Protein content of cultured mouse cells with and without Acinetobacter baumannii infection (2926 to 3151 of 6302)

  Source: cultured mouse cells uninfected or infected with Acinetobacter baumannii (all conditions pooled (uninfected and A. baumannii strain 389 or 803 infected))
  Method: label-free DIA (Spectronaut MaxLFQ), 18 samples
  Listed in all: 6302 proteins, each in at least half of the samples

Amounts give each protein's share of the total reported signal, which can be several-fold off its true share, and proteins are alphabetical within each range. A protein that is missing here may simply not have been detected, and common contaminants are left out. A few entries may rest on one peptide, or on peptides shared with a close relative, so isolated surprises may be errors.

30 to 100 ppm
  Acss2 (Acetyl-coenzyme A synthetase, cytoplasmic) [Q9QXG4]
  C5ar1 (C5a anaphylatoxin chemotactic receptor 1) [P30993]
  Cers4 (Ceramide synthase 4) [Q9D6J1]
  Cpsf7 (Cleavage and polyadenylation specificity factor subunit 7) [Q8BTV2]
  Dennd4b (DENN domain-containing protein 4B) [Q3U1Y4]
  Dnttip2 (Deoxynucleotidyltransferase terminal-interacting protein 2) [Q8R2M2]
  Ehbp1l1 (EH domain-binding protein 1-like protein 1) [Q99MS7]
  Eif4e2 (Eukaryotic translation initiation factor 4E type 2) [Q8BMB3]
  Flot1 (Flotillin-1) [O08917]
  Git1 (ARF GTPase-activating protein GIT1) [Q68FF6]
  Imp4 (U3 small nucleolar ribonucleoprotein protein IMP4) [Q8VHZ7]
  Ints3 (Integrator complex subunit 3) [Q7TPD0]
  Itch (E3 ubiquitin-protein ligase Itchy) [Q8C863]
  Kiaa2013 (Uncharacterized protein KIAA2013) [Q91X21]
  Larp7 (La-related protein 7) [Q05CL8]
  Lpcat2 (Lysophosphatidylcholine acyltransferase 2) [Q8BYI6]
  Lsm14a (Protein LSM14 homolog A) [Q8K2F8]
  Manba (Beta-mannosidase) [A0A0R4J092]
  Mapk9 (Mitogen-activated protein kinase 9) [Q9WTU6]
  Mipep (Mitochondrial intermediate peptidase) [A6H611]
  Mrpl1 (Large ribosomal subunit protein uL1m) [Q99N96]
  Mrpl17 (Large ribosomal subunit protein bL17m) [Q9D8P4]
  Mtor (Serine/threonine-protein kinase mTOR) [Q9JLN9]
  Ndufs4 (NADH dehydrogenase [ubiquinone] iron-sulfur protein 4, mitochondrial) [Q9CXZ1]
  Nelfe (Negative elongation factor E) [P19426]
  Nol11 (Nucleolar protein 11) [Q8BJW5]
  Pcyt2 (Ethanolamine-phosphate cytidylyltransferase) [Q922E4]
  Pdlim2 (PDZ and LIM domain protein 2) [Q8R1G6]
  Pih1d1 (PIH1 domain-containing protein 1) [Q9CQJ2]
  Plekhf2 (Pleckstrin homology domain-containing family F member 2) [Q91WB4]
  Ppip5k2 (Inositol hexakisphosphate and diphosphoinositol-pentakisphosphate kinase 2) [Q6ZQB6]
  Ppp1r12a (Protein phosphatase 1 regulatory subunit 12A) [Q9DBR7]
  Ptgr2 (Prostaglandin reductase 2) [Q8VDQ1]
  Q9D937 (Uncharacterized protein C11orf98 homolog)
  Ranbp9 (Ran-binding protein 9) [P69566]
  Rpap3 (RNA polymerase II-associated protein 3) [Q9D706]
  Rrp1b (Ribosomal RNA processing protein 1 homolog B) [Q91YK2]
  Sbno1 (Sbno1 protein) [B2RRI2]
  Sec16a (Protein transport protein Sec16A) [E9QAT4]
  Serpinb8 (Serpin B8) [O08800]
  Slc39a11 (Zinc transporter ZIP11) [Q8BWY7]
  Tmx2 (Thioredoxin-related transmembrane protein 2) [Q9D710]
  Tmx4 (Thioredoxin-related transmembrane protein 4) [Q8C0L0]
  Wdr48 (WD repeat-containing protein 48) [Q8BH57]
  Yipf4 (Protein YIPF4) [Q8C407]

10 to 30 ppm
  Abcf3 (ATP-binding cassette sub-family F member 3) [Q8K268]
  Adi1 (Acireductone dioxygenase) [Q99JT9]
  Afg3l2 (Mitochondrial inner membrane m-AAA protease component AFG3L2) [Q8JZQ2]
  Agpat5 (1-acyl-sn-glycerol-3-phosphate acyltransferase epsilon) [Q9D1E8]
  Aim2 (Interferon-inducible protein AIM2) [Q91VJ1]
  Alkbh5 (RNA demethylase ALKBH5) [Q3TSG4]
  Arap3 (Arf-GAP with Rho-GAP domain, ANK repeat and PH domain-containing protein 3) [Q8R5G7]
  Arfgap3 (ADP-ribosylation factor GTPase-activating protein 3) [Q9D8S3]
  Armc8 (Armadillo repeat-containing protein 8) [Q9DBR3]
  Atp5f1e (ATP synthase F(1) complex subunit epsilon, mitochondrial) [P56382]
  Aurka (Aurora kinase A) [P97477]
  Bles03 (UPF0696 protein C11orf68 homolog) [Q8VD62]
  Bri3bp (BRI3-binding protein) [Q8BXV2]
  Btf3l4 (Transcription factor BTF3 homolog 4) [Q9CQH7]
  C3 (Complement C3) [P01027]
  Carm1 (Histone-arginine methyltransferase CARM1) [Q9WVG6]
  Casp7 (Caspase-7) [P97864]
  Cfp (Properdin) [P11680]
  Cggbp1 (CGG triplet repeat-binding protein 1) [Q8BHG9]
  Clcc1 (Chloride channel CLIC-like protein 1) [Q99LI2]
  Cmtr1 (Cap-specific mRNA (nucleoside-2'-O-)-methyltransferase 1) [Q9DBC3]
  Commd6 (COMM domain-containing protein 6) [Q3V4B5]
  Csf1r (Macrophage colony-stimulating factor 1 receptor) [P09581]
  Ctu2 (Cytoplasmic tRNA 2-thiolation protein 2) [Q3U308]
  Cul4b (Cullin-4B) [A2A432]
  Cux1 (Protein CASP) [H3BJN3]
  Cyria (CYFIP-related Rac1 interactor A) [Q8BHZ0]
  Dcaf8 (DDB1- and CUL4-associated factor 8) [Q8N7N5]
  Dctn3 (Dynactin subunit 3) [Q9Z0Y1]
  Ddx31 (ATP-dependent DNA helicase DDX31) [Q6NZQ2]
  Dhodh (Dihydroorotate dehydrogenase (quinone), mitochondrial) [O35435]
  Dnaja4 (DnaJ homolog subfamily A member 4) [Q9JMC3]
  Dtx3l (E3 ubiquitin-protein ligase DTX3L) [Q3UIR3]
  Eif2b5 (Translation initiation factor eIF2B subunit epsilon) [Q8CHW4]
  Eloa (Elongin-A) [Q8CB77]
  Exoc1 (Exocyst complex component 1) [Q8R3S6]
  Exoc2 (Exocyst complex component 2) [Q9D4H1]
  Exoc7 (Exocyst complex component 7) [O35250]
  Exosc1 (Exosome complex component CSL4) [Q9DAA6]
  Exosc4 (Exosome complex component RRP41) [Q921I9]
  Fam114a2 (Protein FAM114A2) [Q8VE88]
  Fam20c (Extracellular serine/threonine protein kinase FAM20C) [Q5MJS3]
  Fgd3 (FYVE, RhoGEF and PH domain-containing protein 3) [O88842]
  Fn3krp (Ketosamine-3-kinase) [Q8K274]
  Fnta (Protein farnesyltransferase/geranylgeranyltransferase type-1 subunit alpha) [Q61239]
  Fxyd5 (FXYD domain-containing ion transport regulator 5) [P97808]
  Gabarapl1 (Gamma-aminobutyric acid receptor-associated protein-like 1) [Q8R3R8]
  Gng12 (Guanine nucleotide-binding protein G(I)/G(S)/G(O) subunit gamma-12) [Q9DAS9]
  Gnl3 (Guanine nucleotide-binding protein-like 3) [Q8CI11]
  Gtf2e1 (General transcription factor IIE subunit 1) [Q9D0D5]
  Gtf2h4 (General transcription factor IIH subunit 4) [O70422]
  Ifit1 (Antiviral innate immune response effector IFIT1) [Q64282]
  Ikbke (Inhibitor of nuclear factor kappa-B kinase subunit epsilon) [Q9R0T8]
  Il1b (Interleukin-1 beta) [P10749]
  IntS13 (Integrator complex subunit 13) [Q8QZV7]
  Irak2 (Interleukin-1 receptor-associated kinase-like 2) [Q8CFA1]
  Irf2bp1 (Interferon regulatory factor 2-binding protein 1) [Q8R3Y8]
  Irf3 (Interferon regulatory factor 3) [P70671]
  Jagn1 (Protein jagunal homolog 1) [Q5XKN4]
  Kif20a (Kinesin-like protein KIF20A) [P97329]
  Kif3a (Kinesin-like protein KIF3A) [P28741]
  Kif3b (Kinesin-like protein KIF3B) [Q61771]
  Kntc1 (Kinetochore-associated protein 1) [Q8C3Y4]
  Kyat3 (Kynurenine--oxoglutarate transaminase 3) [Q71RI9]
  Lactb (Serine beta-lactamase-like protein LACTB, mitochondrial) [Q9EP89]
  Lcmt1 (Leucine carboxyl methyltransferase 1) [A2RTH5]
  Ldlr (Low-density lipoprotein receptor) [P35951]
  Lemd2 (LEM domain-containing protein 2) [Q6DVA0]
  Lig3 (DNA ligase 3) [P97386]
  Limd2 (LIM domain-containing protein 2) [Q8BGB5]
  Lmf1 (Lipase maturation factor 1) [Q3U3R4]
  Lpp (Lipoma-preferred partner homolog) [Q8BFW7]
  Map2k4 (Dual specificity mitogen-activated protein kinase kinase 4) [P47809]
  Mcrip1 (Mapk-regulated corepressor-interacting protein 1) [Q3UGS4]
  Mdp1 (Magnesium-dependent phosphatase 1) [Q9D967]
  Mfsd5 (Molybdate-anion transporter) [Q921Y4]
  Morf4l1 (Mortality factor 4 like 1) [A0A087WQB0]
  Mpi (Mannose-6-phosphate isomerase) [Q924M7]
  Mrpl10 (Large ribosomal subunit protein uL10m) [Q3TBW2]
  Mrpl20 (Large ribosomal subunit protein bL20m) [Q9CQL4]
  Mrps33 (Small ribosomal subunit protein mS33) [Q9D2R8]
  Msra (Mitochondrial peptide methionine sulfoxide reductase) [Q9D6Y7]
  Mtch1 (Mitochondrial carrier homolog 1) [Q791T5]
  Mtmr14 (Phosphatidylinositol-3,5-bisphosphate 3-phosphatase MTMR14) [Q8VEL2]
  Mtmr2 (Phosphatidylinositol-3,5-bisphosphate 3-phosphatase MTMR2) [Q9Z2D1]
  Myh14 (Myosin-14) [Q6URW6]
  Naa10 (N-alpha-acetyltransferase 10) [Q9QY36]
  Nab2 (NGFI-A-binding protein 2) [Q61127]
  Ndc1 (Nucleoporin NDC1) [Q8VCB1]
  Ndrg3 (Protein NDRG3) [Q9QYF9]
  Ndufb8 (NADH dehydrogenase [ubiquinone] 1 beta subcomplex subunit 8, mitochondrial) [Q9D6J5]
  Nelfb (Negative elongation factor B) [A0A5H1ZRL3]
  Nelfcd (Negative elongation factor D) [Q922L6]
  Nfs1 (Cysteine desulfurase) [Q9Z1J3]
  Nhlrc3 (NHL repeat-containing protein 3) [Q8CCH2]
  Nop14 (Nucleolar protein 14) [Q8R3N1]
  Nrf1 (Nuclear respiratory factor 1) [Q9WU00]
  Ntmt1 (N-terminal Xaa-Pro-Lys N-methyltransferase 1) [Q8R2U4]
  Nufip2 (FMR1-interacting protein NUFIP2) [Q5F2E7]
  Os9 (Protein OS-9) [Q8K2C7]
  Parp14 (Protein mono-ADP-ribosyltransferase PARP14) [Q2EMV9]
  Parp9 (Protein mono-ADP-ribosyltransferase PARP9) [Q8CAS9]
  Pdk1 ([Pyruvate dehydrogenase (acetyl-transferring)] kinase isozyme 1, mitochondrial) [Q8BFP9]
  Pef1 (Peflin) [Q8BFY6]
  Pex1 (Peroxisomal ATPase PEX1) [Q5BL07]
  Pfkfb3 (6-phosphofructo-2-kinase/fructose-2,6-biphosphatase 3) [A2AUP1]
  Pikfyve (1-phosphatidylinositol-3-phosphate 5-kinase) [D3Z5N5]
  Plxnc1 (Plexin-C1) [Q9QZC2]
  Pml (Protein PML) [Q60953]
  Pold2 (DNA polymerase delta subunit 2) [O35654]
  Ppie (Peptidyl-prolyl cis-trans isomerase E) [Q9QZH3]
  Ppox (Protoporphyrinogen oxidase) [P51175]
  Ppp2r5e (Serine/threonine-protein phosphatase 2A 56 kDa regulatory subunit epsilon isoform) [Q61151]
  Ppp6r1 (Serine/threonine-protein phosphatase 6 regulatory subunit 1) [Q7TSI3]
  Ppwd1 (Peptidylprolyl isomerase domain and WD repeat-containing protein 1) [Q8CEC6]
  Prc1 (Protein regulator of cytokinesis 1) [G3UWQ7]
  Prkag1 (5'-AMP-activated protein kinase subunit gamma-1) [O54950]
  Prmt7 (Protein arginine N-methyltransferase 7) [Q922X9]
  Prpf38b (Pre-mRNA-splicing factor 38B) [Q80SY5]
  Prune1 (Exopolyphosphatase PRUNE1) [Q8BIW1]
  Psen1 (Presenilin-1) [P49769]
  Ptpn11 (Tyrosine-protein phosphatase non-receptor type 11) [P35235]
  Ptpn2 (Tyrosine-protein phosphatase non-receptor type 2) [Q06180]
  Rab3il1 (Guanine nucleotide exchange factor for Rab-3A) [Q8VDV3]
  Rabif (Guanine nucleotide exchange factor MSS4) [Q91X96]
  Ranbp10 (Ran-binding protein 10) [Q6VN19]
  Rasal3 (RAS protein activator like-3) [Q8C2K5]
  Rex1bd (Required for excision 1-B domain-containing protein) [Q9CYZ6]
  Rif1 (Telomere-associated protein RIF1) [Q6PR54]
  Ripk1 (Receptor-interacting serine/threonine-protein kinase 1) [Q60855]
  Rnf113a2 (Ring finger protein 113A2) [Q14B01]
  Rnf20 (E3 ubiquitin-protein ligase BRE1A) [Q5DTM8]
  Rpf1 (Ribosome production factor 1) [Q7TND5]
  Sccpdh (Saccharopine dehydrogenase-like oxidoreductase) [Q8R127]
  Scyl1 (N-terminal kinase-like protein) [Q9EQC5]
  Sec14l1 (SEC14-like protein 1) [A8Y5H7]
  Sf3a2 (Splicing factor 3a, subunit 2) [G3UVU2]
  Sik3 (Serine/threonine-protein kinase SIK3) [Q6P4S6]
  Sil1 (Nucleotide exchange factor SIL1) [Q9EPK6]
  Slain2 (SLAIN motif-containing protein 2) [Q8CI08]
  Slc16a10 (Monocarboxylate transporter 10) [Q3U9N9]
  Sltm (SAFB-like transcription modulator) [Q8CH25]
  Smndc1 (Survival of motor neuron-related-splicing factor 30) [Q8BGT7]
  Smpd4 (Sphingomyelin phosphodiesterase 4) [A0A338P6S3]
  Snrnp27 (U4/U6.U5 small nuclear ribonucleoprotein 27 kDa protein) [Q8K194]
  Spats2 (Spermatogenesis-associated serine-rich protein 2) [Q8K1N4]
  Spcs1 (Signal peptidase complex subunit 1) [A0A2I3BRW0]
  Speg (Striated muscle-specific serine/threonine-protein kinase) [Q62407]
  Srxn1 (Sulfiredoxin-1) [Q9D975]
  Ssu72 (RNA polymerase II subunit A C-terminal domain phosphatase SSU72) [Q9CY97]
  Stambp (STAM-binding protein) [Q9CQ26]
  Svil (Supervillin) [Q8K4L3]
  Tbc1d9b (TBC1 domain family member 9B) [Q5SVR0]
  Tbl1xr1 (F-box-like/WD repeat-containing protein TBL1XR1) [Q8BHJ5]
  Tfam (Transcription factor A, mitochondrial) [P40630]
  Tma7 (Translation machinery-associated protein 7) [Q8K003]
  Tor1a (Torsin-1A) [Q9ER39]
  Trappc1 (Trafficking protein particle complex subunit 1) [Q5NCF2]
  Ttc33 (Tetratricopeptide repeat protein 33) [Q9D6K7]
  Ttc5 (Tetratricopeptide repeat protein 5) [Q99LG4]
  Ttf2 (Transcription termination factor 2) [Q5NC05]
  Tut4 (Terminal uridylyltransferase 4) [B2RX14]
  Ube2a (Ubiquitin-conjugating enzyme E2 A) [Q9Z255]
  Ube2f (NEDD8-conjugating enzyme UBE2F) [Q9CY34]
  Ube2g2 (Ubiquitin-conjugating enzyme E2 G2) [P60605]
  Ube2j1 (Ubiquitin-conjugating enzyme E2 J1) [Q9JJZ4]
  Ublcp1 (Ubiquitin-like domain-containing CTD phosphatase 1) [Q8BGR9]
  Ubxn7 (UBX domain-containing protein 7) [G5E8R8]
  Upf2 (Regulator of nonsense transcripts 2) [A2AT37]
  Usp8 (Ubiquitin carboxyl-terminal hydrolase 8) [Q80U87]
  Utp3 (Something about silencing protein 10) [Q9JI13]
  Utp6 (U3 small nucleolar RNA-associated protein 6 homolog) [Q8VCY6]
  Vps26b (Vacuolar protein sorting-associated protein 26B) [Q8C0E2]
  Vps33a (Vacuolar protein sorting-associated protein 33A) [Q9D2N9]
  Vps4a (Vacuolar protein sorting-associated protein 4A) [Q8VEJ9]
  Vps50 (Syndetin) [Q8CI71]
  Wapl (Wings apart-like protein homolog) [Q65Z40]
  Wdr81 (WD repeat-containing protein 81) [Q5ND34]
  Yars2 (Tyrosine--tRNA ligase, mitochondrial) [Q8BYL4]
  Yrdc (Threonylcarbamoyl-AMP synthase) [Q3U5F4]
  Zmynd8 (Zinc finger, MYND-type containing 8) [Q3U1M7]